== TCP24 (Transcription factor TCP24) in Arabidopsis thaliana ==

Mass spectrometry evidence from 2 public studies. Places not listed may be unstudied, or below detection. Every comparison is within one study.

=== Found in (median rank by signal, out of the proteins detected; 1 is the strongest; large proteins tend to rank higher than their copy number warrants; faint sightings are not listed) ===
• whole plant — #5600 of 10000 (1 study)

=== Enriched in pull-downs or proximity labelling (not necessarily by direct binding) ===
• GFP-trap pull-downs from nuclei of Arabidopsis thaliana shoot tissue; CHR4 pull-down vs YFP alone: 3.6x (n=3)
• GFP-trap pull-downs from nuclei of Arabidopsis thaliana shoot tissue; AP1 pull-down vs YFP alone: quantified only in AP1 bait (n=3)